# Sumo2 (Small ubiquitin-related modifier 2), Rattus norvegicus

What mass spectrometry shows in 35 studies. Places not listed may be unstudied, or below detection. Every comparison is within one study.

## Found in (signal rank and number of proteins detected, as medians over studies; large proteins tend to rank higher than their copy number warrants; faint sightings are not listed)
PC12 cells	rank 130 of 2900 (2 studies, 44 to 210)
cultured neuronal cells	rank 220 of 6300 (1 study)
spleen	rank 250 of 2600 (1 study)
INS-1 cells	rank 380 of 5000 (1 study)
bronchoalveolar lavage fluid	rank 320 of 1100 (1 study)
lung	rank 660 of 3900 (2 studies, 610 to 710)
testis	rank 590 of 2900 (3 studies, 490 to 1900)
INS-1 832/13 cells	rank 670 of 3200 (1 study)
RCS cells	rank 940 of 3400 (1 study)
bone marrow mesenchymal stromal cells	rank 1400 of 7300 (1 study)
thymus	rank 1100 of 3800 (1 study)
oligodendrocyte precursor cells	rank 1100 of 3400 (1 study)
kidney	rank 1200 of 4000 (4 studies, 920 to 1300)
skeletal muscle	rank 960 of 2600 (2 studies, 920 to 1000)
heart	rank 870 of 2100 (5 studies, 790 to 950)
colon	rank 810 of 1800 (1 study)
spermatocytes	rank 1300 of 4300 (1 study)
right atrium	rank 1700 of 5700 (1 study)
cardiac fibroblasts	rank 1200 of 2800 (1 study)
neocortex	rank 1400 of 3300 (1 study)
brain	rank 1400 of 3100 (4 studies, 1000 to 1500)
hippocampus	rank 1800 of 4400 (6 studies, 250 to 3000)
medial prefrontal cortex	rank 1800 of 4500 (1 study)
INS-1E cells	rank 1300 of 2500 (1 study)
left atrium	rank 2100 of 5600 (1 study)
right ventricle	rank 2100 of 5300 (1 study)
cardiomyocytes	rank 2000 of 4200 (2 studies, 1300 to 2600)
spermatids	rank 2000 of 4200 (1 study)
Sertoli cells	rank 2300 of 4400 (1 study)
left ventricle	rank 2600 of 5400 (1 study)

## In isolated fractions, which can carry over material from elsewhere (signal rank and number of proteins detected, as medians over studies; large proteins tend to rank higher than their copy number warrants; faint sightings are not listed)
cultured neuronal cells, culture medium	rank 80 of 2900 (1 study)
PC12 cells, culture medium	rank 250 of 1600 (2 studies, 220 to 290)

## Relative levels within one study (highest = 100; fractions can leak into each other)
spleen 100, testis 42, lung 28, heart 24, down to skeletal muscle 14
testis 100, lung 78, kidney 51, skeletal muscle 48

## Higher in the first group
liver of male Sprague-Dawley rats; pork protein diet vs casein diet: 2.1x (n=10)
rat RCS chondrosarcoma cells; Torin1 vs untreated, wild type: 1.5x (n=4)

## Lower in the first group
rat PC12 cells (total cell lysate); ATG5 knockout vs wild type: 2.2x (n=3)

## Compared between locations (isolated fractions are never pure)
Rattus norvegicus; testis vs kidney: 2x higher (n=4)